PP_3231 Conserved domain protein, Pseudomonas putida [Q88HX2]

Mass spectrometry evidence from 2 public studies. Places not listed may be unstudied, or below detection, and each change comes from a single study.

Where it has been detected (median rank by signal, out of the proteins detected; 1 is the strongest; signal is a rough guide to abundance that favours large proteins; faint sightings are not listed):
  cultured cells: #1900 of 3700 (1 study)

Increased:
  24 h vs 8 h in deepwell plates [Pseudomonas putida KT2440 engineered strain 2595]: quantified only in deepwell 24 h (n=3)
  48 h vs 8 h in deepwell plates [Pseudomonas putida KT2440 engineered strain 2595]: quantified only in deepwell 48 h (n=3)